# Schizosaccharomyces pombe set2, Histone-lysine N-methyltransferase, H3 lysine-36 specific

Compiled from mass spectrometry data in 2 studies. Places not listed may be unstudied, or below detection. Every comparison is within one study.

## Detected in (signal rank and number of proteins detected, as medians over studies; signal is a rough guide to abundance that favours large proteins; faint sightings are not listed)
• cultured cells | no. 1700 of 3600 (1 study)

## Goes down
• Schizosaccharomyces pombe whole-cell lysates | phosphate-free medium for 8 h vs before starvation | 1.6-fold
• Schizosaccharomyces pombe whole-cell lysates | phosphate-free medium for 12 h vs before starvation | 1.7-fold
• Schizosaccharomyces pombe whole-cell lysates | phosphate-free medium for 24 h vs before starvation | 1.7-fold